## Coiled-coil domain containing 90B (CCDC90B) in Chlorocebus sabaeus

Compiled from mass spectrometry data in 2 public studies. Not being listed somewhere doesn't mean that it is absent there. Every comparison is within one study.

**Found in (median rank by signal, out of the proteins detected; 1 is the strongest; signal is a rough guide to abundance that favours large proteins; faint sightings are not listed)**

- Vero E6 cells (Chlorocebus sabaeus with Severe acute respiratory syndrome coronavirus 2) [#2800 of 6100 (1 study)]
- Vero E6 cells [#2900 of 6100 (1 study)]
- COS-7 cells [#5000 of 7900 (1 study)]